== At2g18193 – AAA-ATPase At2g18193 in Arabidopsis thaliana ==

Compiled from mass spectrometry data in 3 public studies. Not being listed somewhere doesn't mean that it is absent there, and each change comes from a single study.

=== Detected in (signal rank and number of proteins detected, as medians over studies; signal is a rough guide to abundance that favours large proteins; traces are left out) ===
• cultured cells [#1900 of 3500 (1 study)]

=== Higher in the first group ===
• leaves of mature rosette of Arabidopsis thaliana | ciaf1-1 mutant vs wild type Col-0 | 1.5× (n=2)

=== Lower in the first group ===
• Arabidopsis thaliana suspension cell cultures | phosphate vs phosphate-starved | 2.2× (n=4)

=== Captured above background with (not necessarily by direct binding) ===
• anti-GFP pull-downs from leaves of adult Arabidopsis thaliana plants inoculated with Pseudomonas syringae pv. tomato DC3000 (HopZ1a) | YFP-RH3 pull-down vs untransformed control, Pst DC3000 (HopZ1a) inoculated | quantified only in RH3 HopZ1a (n=3)